Csat, CMP-sialic acid/UDP-galactose transporter in Drosophila melanogaster

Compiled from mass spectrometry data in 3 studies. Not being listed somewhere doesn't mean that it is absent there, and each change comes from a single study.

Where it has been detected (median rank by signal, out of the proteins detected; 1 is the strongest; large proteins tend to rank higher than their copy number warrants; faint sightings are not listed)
• male accessory gland [rank 1000 of 1600 (1 study)]
• midgut [rank 1500 of 2400 (1 study)]
• S2R+ cells [rank 2000 of 4200 (1 study)]

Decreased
• Drosophila S2R+ cells | Fl(2)d knockdown vs lacZ control knockdown | 1.8x (n=4)